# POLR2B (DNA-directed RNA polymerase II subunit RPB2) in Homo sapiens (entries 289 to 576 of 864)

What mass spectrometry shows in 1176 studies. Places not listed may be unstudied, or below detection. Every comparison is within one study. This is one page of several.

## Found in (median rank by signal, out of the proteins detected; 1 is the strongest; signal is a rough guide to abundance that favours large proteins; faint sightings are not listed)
  SUM159PT cells — #1300 of 5600 (5 studies, 500 to 1800)
  HaCaT cells — #1200 of 4900 (6 studies, 820 to 1700)
  Caco-2 cells — #1200 of 5200 (5 studies, 740 to 2100)
  T-ALL cells — #1200 of 4800 (2 studies, 1100 to 1300)
  B-ALL cells — #730 of 1800 (1 study)
  K029A cells — #1400 of 6600 (1 study)
  451Lu cells — #1100 of 4000 (1 study)
  CD8+ CAR-T cells — #1400 of 6400 (1 study)
  LN-229 cells — #930 of 2900 (1 study)
  tumor pericytes — #1300 of 5600 (1 study)
  WPMY-1 cells — #960 of 3100 (1 study)
  SK-MEL-147 cells — #1600 of 8000 (1 study)
  testis — #1300 of 5700 (1 study)
  SUP-T1 cells — #970 of 3100 (1 study)
  HEK293 cells — #1300 of 5900 (49 studies, middle half 940 to 1700)
  Huh7 cells — #1500 of 7300 (10 studies, middle half 1000 to 1800)
  A2780 cells — #1500 of 7300 (3 studies, 1300 to 1600)
  lymphoma cell lines — #1700 of 9100 (1 study)
  MDA-MB-231 cells — #1200 of 4700 (34 studies, middle half 910 to 1500)
  K562 cells — #1400 of 5900 (23 studies, middle half 1100 to 2000)
  KM12 cells — #1300 of 5500 (2 studies, 800 to 1800)
  neural stem cell spheroids — #910 of 2600 (1 study)
  UPMM3 cells — #1000 of 3200 (1 study)
  neuroblastoma cells — #920 of 2700 (2 studies, 700 to 1100)
  ECRF24 cells — #1000 of 3300 (1 study)
  MOLM-13 cells — #1200 of 4800 (4 studies, 1000 to 1400)
  HPAC cells — #1400 of 6100 (1 study)
  pericytes (Homo sapiens with Severe acute respiratory syndrome coronavirus 2) — #1400 of 6500 (1 study)
  ChiPS4 cells — #1100 of 3900 (1 study)
  hepatic stellate cells — #1400 of 6400 (1 study)
  hepatic progenitor cells — #1000 of 3400 (1 study)
  OMM2.3 cells — #1000 of 3300 (1 study)
  astrocytes (Homo sapiens with Human immunodeficiency virus 1 with Severe acute respiratory syndrome coronavirus 2) — #1300 of 5600 (1 study)
  SK-N-BE(2) cells — #1500 of 6600 (2 studies, 830 to 2100)
  UPMM2 cells — #980 of 3000 (1 study)
  BT-474 cells — #1400 of 5800 (4 studies, 440 to 1600)
  EA.hy926 cells — #1600 of 7900 (2 studies)
  hCMEC/D3 cells — #1300 of 5500 (2 studies, 1100 to 1500)
  naive B cells — #1000 of 3300 (2 studies, 990 to 1100)
  HUVEC — #1400 of 6000 (7 studies, 930 to 1700)
  AsPC-1 cells — #1300 of 5300 (2 studies, 1100 to 1500)
  placenta barrier model — #1500 of 7000 (1 study)
  Jurkat cells — #1400 of 6200 (17 studies, middle half 1100 to 1500)
  1411H cells — #830 of 2100 (1 study)
  VCaP cells — #1400 of 6300 (2 studies, 720 to 2200)
  N/TERT keratinocytes — #1300 of 4700 (1 study)
  THP-1 cells (Homo sapiens with Semliki Forest virus) — #1300 of 4900 (1 study)
  MM.1S cells — #1400 of 5600 (8 studies, middle half 1000 to 1500)
  prostate cancer cells — #1700 of 8400 (2 studies, 1300 to 2000)
  MV4-11 cells — #1500 of 6300 (6 studies, 860 to 2200)
  iPSC-derived microglia — #1500 of 6700 (2 studies, 1100 to 1900)
  2102Ep cells — #1000 of 3200 (1 study)
  HT-1080 cells — #1300 of 5000 (5 studies, 790 to 2400)
  pancreatic islets — #1400 of 5800 (2 studies, 860 to 2000)
  DLD-1 cells — #1200 of 3800 (9 studies, middle half 1100 to 1700)
  IGROV1 cells — #1300 of 5200 (1 study)
  Caki-1 cells — #1100 of 3400 (1 study)
  CHME3 cells — #1200 of 3800 (1 study)
  DKFZ-BT40 cells — #1400 of 5600 (1 study)
  neural stem cells — #1700 of 8400 (2 studies)
  ovarian tumor — #1600 of 7300 (3 studies, 1300 to 2400)
  NIH:OVCAR-3 cells — #1300 of 4900 (1 study)
  pluripotent stem cell-derived neurons — #1200 of 4100 (1 study)
  brain microvascular endothelial cells — #1300 of 4900 (5 studies, 930 to 1600)
  brainstem organoids — #1000 of 3000 (1 study)
  ES-2 cells — #1300 of 4800 (1 study)
  cerebral organoids — #1400 of 5700 (8 studies, middle half 1100 to 1800)
  iPSC-derived endothelial cells — #1600 of 6700 (1 study)
  HPAF-II cells — #1300 of 4900 (1 study)
  U-87 MG cells — #1400 of 5200 (4 studies, 900 to 1700)
  A549 cells — #1500 of 6300 (27 studies, middle half 1100 to 2100)
  WM-266-4 cells — #960 of 2500 (1 study)
  bone marrow plasma cells — #1400 of 4900 (2 studies, 780 to 1900)
  HT-29 cells — #1600 of 7100 (6 studies, 720 to 1800)
  SW480 cells — #1600 of 6700 (8 studies, middle half 980 to 2000)
  HMC3 cells — #1700 of 8100 (2 studies, 1200 to 2300)
  MIA PaCa-2 cells — #1500 of 5600 (10 studies, middle half 1100 to 2000)
  A431 cells — #1500 of 6200 (4 studies, 1200 to 2200)
  Panc 10.05 cells — #1400 of 5500 (1 study)
  kidney organoids — #1200 of 3800 (2 studies)
  skin-derived mast cells — #1200 of 4100 (1 study)
  DKFZ-BT66 cells — #1500 of 5700 (1 study)
  THP-1 macrophages — #1400 of 4900 (7 studies, 520 to 2400)
  HEL cells — #1500 of 5500 (1 study)
  iPSC-derived myoblasts — #1500 of 5700 (1 study)
  lung adenocarcinoma cells — #1700 of 7100 (2 studies, 540 to 2800)
  iPSC-derived cardiomyocytes — #1300 of 4600 (8 studies, middle half 1300 to 1600)
  HepG2 cells — #1500 of 5800 (21 studies, middle half 1200 to 1700)
  NCI-H1650 cells — #1100 of 3300 (1 study)
  astrocytes (Homo sapiens with Severe acute respiratory syndrome coronavirus 2) — #1500 of 5600 (1 study)
  NCH82 cells — #1000 of 2600 (1 study)
  retina — #1300 of 4100 (2 studies, 1100 to 1400)
  pancreatic cancer cells — #1600 of 6300 (3 studies, 560 to 1800)
  colorectal cancer organoids — #1600 of 6200 (3 studies, 860 to 2000)
  NCI-H1975 cells — #1500 of 5500 (2 studies, 1100 to 1900)
  Calu-3 cells — #1700 of 7400 (2 studies, 740 to 2700)
  valve interstitial cells — #1700 of 7600 (1 study)
  HSC-6 cells — #1100 of 3200 (1 study)
  OKF6/TERT1 cells — #1300 of 4100 (1 study)
  RERF-LC-KJ cells — #1100 of 3300 (1 study)
  kidney tubules — #1400 of 5000 (1 study)
  OVSAHO cells — #1400 of 5000 (1 study)
  pancreatic stroma — #1500 of 5300 (1 study)
  PEO1 cells — #1600 of 6300 (1 study)
  low-grade serous ovarian carcinoma cell lines — #1500 of 5500 (1 study)
  pelvis bone marrow — #1500 of 5500 (1 study)
  NCI-H23 cells — #1500 of 5400 (2 studies, 990 to 2000)
  LNCaP cells — #1600 of 6000 (7 studies, 970 to 2600)
  HFF-1 cells (Homo sapiens with Human betaherpesvirus 5) — #1500 of 5100 (1 study)
  trophectoderm stem cells — #1100 of 3000 (1 study)
  PSN1 cells — #1900 of 8900 (1 study)
  aortic endothelial cells — #1600 of 6100 (2 studies, 1100 to 2100)
  Ramos cells — #1400 of 4500 (5 studies, 880 to 1400)
  CD8+ T cells — #1100 of 2600 (3 studies, 1000 to 1200)
  HGEK-16 gingival keratinocytes (Homo sapiens with Aggregatibacter aphrophilus with Aggregatibacter actinomycetemcomitans) — #1200 of 3300 (1 study)
  kidney cortex — #1600 of 6200 (1 study)
  iPSC-derived neurons — #1700 of 6800 (6 studies, 670 to 3200)
  MFM223 and MDA-MB-231 cells — #1700 of 6900 (1 study)
  H1299 cells — #1800 of 7300 (3 studies, 1400 to 2300)
  HepAD38 cells — #1400 of 4400 (1 study)
  SW48 cells — #1200 of 3400 (1 study)
  CaOV3 cells — #1500 of 5000 (1 study)
  CHLA-266 cells — #1100 of 2700 (1 study)
  ARPE-19 cells — #1700 of 6600 (2 studies, 1000 to 2400)
  RPTEC/TERT1 cells — #1200 of 3300 (2 studies, 1000 to 1400)
  foreskin fibroblasts — #1500 of 5100 (2 studies, 1300 to 1700)
  kidney tubulointerstitium — #1700 of 6800 (1 study)
  HGEK-16 gingival keratinocytes — #1200 of 3100 (1 study)
  LS174T cells — #1500 of 4700 (2 studies, 1000 to 1900)
  induced neurons — #1600 of 5900 (5 studies, 1100 to 2100)
  T24 cells — #1400 of 4400 (4 studies, 810 to 1600)
  brain organoids (Homo sapiens with Oropouche virus) — #1500 of 5200 (1 study)
  KM12C cells — #1800 of 6800 (1 study)
  A549 cells (Homo sapiens with Severe acute respiratory syndrome coronavirus 2) — #1400 of 4100 (4 studies, 1200 to 2000)
  diffuse intrinsic pontine glioma cells — #1100 of 2600 (1 study)
  MCF10A cells — #1700 of 6000 (8 studies, middle half 940 to 1900)
  KM12SM cells — #1800 of 6700 (1 study)
  LGG275 astrocytoma cells — #1600 of 5300 (1 study)
  HFF-1 cells — #1500 of 4700 (4 studies, 1200 to 2400)
  Capan-2 cells — #1300 of 3700 (2 studies, 1200 to 1400)
  BT-20 cells — #1700 of 6000 (2 studies, 1100 to 2300)
  glioblastoma cells — #1700 of 6400 (5 studies, 460 to 2700)
  AMO-1 cells — #1400 of 3900 (2 studies, 1100 to 1600)
  skull bone marrow — #1400 of 4300 (1 study)
  ACHN cells — #1300 of 3400 (1 study)
  SCC-25 cells — #1200 of 3300 (1 study)
  BT40 cells — #1500 of 4600 (1 study)
  trophoblast stem cells — #1600 of 5200 (2 studies, 1000 to 2200)
  T47D cells — #1500 of 4800 (7 studies, 510 to 2300)
  DAOY cells — #1700 of 5900 (2 studies, 1400 to 2000)
  ovarian carcinoma — #1500 of 4400 (1 study)
  LX-2 cells — #1900 of 7300 (2 studies, 1300 to 2400)
  BLM cells — #1900 of 7700 (1 study)
  AC16 cells (Homo sapiens with Severe acute respiratory syndrome coronavirus 2) — #1500 of 4400 (1 study)
  iPSC-derived cortical neurons — #1600 of 5500 (2 studies, 1300 to 2000)
  Panc-1 cells — #1800 of 6600 (5 studies, 990 to 2500)
  PC-3 and PC-3M cells — #1100 of 2600 (1 study)
  A375R cells — #1700 of 5600 (1 study)
  HK-2 cells (Homo sapiens with Severe acute respiratory syndrome coronavirus 2) — #1500 of 4300 (1 study)
  cancer-associated fibroblasts — #1800 of 6700 (2 studies, 1100 to 2600)
  Ishikawa cells — #1600 of 5400 (2 studies, 1000 to 2200)
  143B cells — #1500 of 4500 (1 study)
  T cells — #1400 of 3700 (7 studies, 990 to 2000)
  SK-MEL-2 cells — #1800 of 6600 (1 study)
  SK-MEL-239 cells — #1500 of 4700 (1 study)
  HGEK-16 gingival keratinocytes (Homo sapiens with Aggregatibacter aphrophilus) — #1300 of 3300 (1 study)
  MCF-7 cells — #1600 of 4800 (28 studies, middle half 1100 to 2000)
  mobilized peripheral blood CD34+ cells — #2100 of 8300 (1 study)
  NLF cells — #1400 of 3600 (1 study)
  SK-N-SH cells (Homo sapiens with Severe acute respiratory syndrome coronavirus 2) — #1500 of 4600 (1 study)
  pancreatic neuroendocrine neoplasm — #1900 of 7000 (1 study)
  JHOC-5 cells — #1900 of 6900 (2 studies, 1600 to 2100)
  dermal lymphatic endothelial cells — #1600 of 4600 (1 study)
  H441 cells — #2000 of 7600 (3 studies, 1700 to 2100)
  interventricular septum — #1700 of 5400 (1 study)
  MelJuSo cells — #1600 of 5000 (2 studies, 1000 to 2300)
  SF188 cells — #1200 of 2800 (1 study)
  NBL-S cells — #1400 of 3900 (1 study)
  astrocytes — #1500 of 4000 (3 studies, 1400 to 2300)
  MEG-01 cells — #2000 of 7300 (2 studies, 1900 to 2000)
  OE33 cells — #1600 of 4600 (2 studies, 1100 to 2000)
  MRC-5 cells — #1600 of 4700 (2 studies, 1200 to 2000)
  pancreatic tumor — #2100 of 8200 (2 studies, 1500 to 2700)
  exocrine pancreas parenchyma — #1800 of 5900 (1 study)
  epidermis — #1200 of 2600 (1 study)
  H1792 cells — #1300 of 2900 (1 study)
  HPDE cells — #1200 of 2500 (1 study)
  HCT-15 cells — #1700 of 5400 (1 study)
  lung microvascular endothelial cells — #1600 of 4600 (1 study)
  prefrontal cortex — #2200 of 8500 (1 study)
  HD-MB03 cells — #1600 of 4300 (2 studies, 1400 to 1700)
  teratoma — #1400 of 3400 (1 study)
  differentiated neural progenitor cells — #1800 of 5900 (1 study)
  pheochromocytoma cells — #1400 of 3600 (1 study)
  Expi293F cells — #1400 of 3400 (1 study)
  SeAx cells — #1400 of 3500 (1 study)
  SiHa cells (Homo sapiens with Human papillomavirus type 16) — #1500 of 3900 (1 study)
  AML cells — #1800 of 5800 (4 studies, 940 to 2400)
  glioblastoma stem cells — #1300 of 2900 (2 studies, 1100 to 1500)
  RMG-1 cells — #1200 of 2500 (1 study)
  melanoma — #2100 of 7300 (3 studies, 1000 to 2200)
  leukemic stem/progenitor cells — #2100 of 7800 (1 study)
  HGEK-16 gingival keratinocytes (Homo sapiens with Aggregatibacter actinomycetemcomitans) — #1400 of 3300 (1 study)
  RPE1 cells — #1500 of 3800 (4 studies, 1200 to 2400)
  C1R cells — #1200 of 2200 (1 study)
  synovial fibroblasts — #1900 of 6000 (1 study)
  podocytes — #1300 of 2700 (2 studies)
  SK-OV-3 cells — #1600 of 4400 (4 studies, 1100 to 1900)
  esophagus — #1900 of 5900 (2 studies, 1600 to 2200)
  A431/CCKBR cells — #1500 of 3500 (1 study)
  H226 cells — #1400 of 3100 (1 study)
  iPSC-derived dopaminergic neurons — #2300 of 8800 (1 study)
  patient-derived glioblastoma cells — #1600 of 4100 (1 study)
  lung tumor — #1700 of 4700 (5 studies, 1400 to 3200)
  perirhinal cortex — #1700 of 4900 (1 study)
  SK-HEP-1 cells — #1500 of 3600 (1 study)
  epidermal keratinocytes — #1500 of 3400 (2 studies, 1200 to 1700)
  hematopoietic stem cells — #1500 of 3500 (1 study)
  Caki-2 cells — #1400 of 3300 (1 study)
  bone marrow mesenchymal stromal cells — #1900 of 5800 (1 study)
  white matter — #2100 of 6900 (1 study)
  SK-N-BE(2)-C cells — #1700 of 4700 (1 study)
  limbal epithelial stem cells — #1600 of 4100 (1 study)
  pelvis — #1900 of 5400 (1 study)
  VL-17A cells — #2000 of 6100 (1 study)
  patient-derived tumoroids — #2100 of 6600 (1 study)
  tonsil — #1800 of 5000 (1 study)
  A549-ACE2 cells (Homo sapiens with Severe acute respiratory syndrome-related coronavirus) — #1900 of 5700 (1 study)
  pancreas — #2000 of 6200 (3 studies, 1700 to 2300)
  hippocampus — #1800 of 5000 (2 studies, 680 to 3000)
  differentiated neurons — #1500 of 3200 (1 study)
  iPSC-derived midbrain progenitor cells — #2100 of 6700 (1 study)
  HMy2.C1R cells — #2300 of 7700 (1 study)
  OCI cells — #1400 of 2900 (1 study)
  nasal mucosa — #1600 of 4000 (1 study)
  bronchoalveolar lavage fluid — #1800 of 4600 (1 study)
  breast — #2100 of 6600 (2 studies, 1100 to 3200)
  KURAMOCHI cells — #1900 of 5100 (1 study)
  umbilical vein endothelial cells — #2000 of 5900 (3 studies, 2000 to 2500)
  microglia — #2200 of 7200 (1 study)
  NCI-H2030 cells — #2000 of 5600 (2 studies, 1600 to 2400)
  intermediate monocytes — #1700 of 4100 (1 study)
  H460 cells — #1800 of 4800 (2 studies, 1600 to 2100)
  adipose tissue mast cells — #1400 of 3000 (1 study)
  articular chondrocytes — #2300 of 7200 (1 study)
  breast tumor — #1800 of 4400 (6 studies, 1400 to 1900)
  liver spheroids — #2100 of 5900 (1 study)
  enteroids — #2200 of 6300 (1 study)
  low-density neutrophils — #1500 of 3200 (1 study)
  skull — #1800 of 4200 (2 studies, 1400 to 2100)
  cortical neurons — #1300 of 2200 (1 study)
  BE(2)-C cells — #2000 of 5400 (2 studies, 1800 to 2300)
  cardiac organoids — #2000 of 5200 (2 studies, 1700 to 2300)
  MDA-MB-435 cells — #1200 of 2000 (1 study)
  monocyte-derived macrophages — #2100 of 5700 (7 studies, 1300 to 3000)
  iPSC-derived cardiomyocyte differentiation culture — #1800 of 4400 (1 study)
  EGI-1 cells — #2100 of 5800 (1 study)
  exocrine pancreas — #2100 of 5800 (2 studies, 1900 to 2300)
  LPS141 cells — #2200 of 6600 (1 study)
  induced hepatocytes — #2100 of 5900 (1 study)
  AGS cells — #2000 of 5300 (3 studies, 1700 to 2800)
  skin mast cells — #1500 of 2900 (1 study)
  AC16 cells — #2200 of 6500 (2 studies, 1700 to 2800)
  neuroepithelial stem cells — #1600 of 3200 (1 study)
  myoblasts — #1400 of 2700 (2 studies, 1100 to 1800)
  frontal lobe — #1500 of 3000 (1 study)
  QH cells — #1700 of 3500 (1 study)
  macrophages — #1700 of 3600 (2 studies)
  MCF7-TR cells — #1600 of 3100 (1 study)
  thyroid gland — #1800 of 4100 (2 studies, 1700 to 1900)
  KGN cells — #1800 of 4100 (3 studies, 1700 to 2600)
  spleen — #1600 of 3200 (1 study)
  cholangiocytes — #2400 of 7500 (1 study)
  BEAS-2B cells — #2000 of 5100 (2 studies, 1600 to 2400)
  skin fibroblasts — #1800 of 4300 (8 studies, middle half 1300 to 2300)
  endothelial colony forming cells — #2600 of 8300 (1 study)
  CuFi-5 cells — #1700 of 3700 (1 study)
  monocytes — #1500 of 2800 (3 studies, 1300 to 2000)
  oral squamous cell carcinoma — #1900 of 4600 (1 study)
  IMR-32 cells — #1600 of 3200 (1 study)
  HK-2 cells — #1900 of 4600 (2 studies, 1500 to 2300)
  craniopharyngioma — #1700 of 3600 (1 study)
  cartilage chondrocytes — #1600 of 3100 (1 study)
  brain — #2200 of 5700 (2 studies, 2000 to 2300)
  ACH-3P cells — #1500 of 2600 (1 study)
  OMM2.5 cells — #1700 of 3400 (1 study)
  786-O cells — #1400 of 2200 (1 study)
  colon mucosa — #1900 of 4200 (3 studies, 1700 to 2100)